# A0A287R7K7 (Uncharacterized protein) in Hordeum vulgare

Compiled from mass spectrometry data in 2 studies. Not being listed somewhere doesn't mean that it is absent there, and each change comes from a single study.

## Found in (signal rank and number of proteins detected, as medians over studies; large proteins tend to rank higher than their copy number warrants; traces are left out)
root | rank 480 of 1900 (1 study)
shoot | rank 620 of 1800 (1 study)
root tip | rank 1100 of 3900 (1 study)

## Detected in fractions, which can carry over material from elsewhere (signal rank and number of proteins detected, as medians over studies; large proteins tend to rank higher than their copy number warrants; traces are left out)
root tip, chromosome-depleted fraction | rank 400 of 4200 (1 study)
root tip, chromosomes | rank 520 of 3400 (1 study)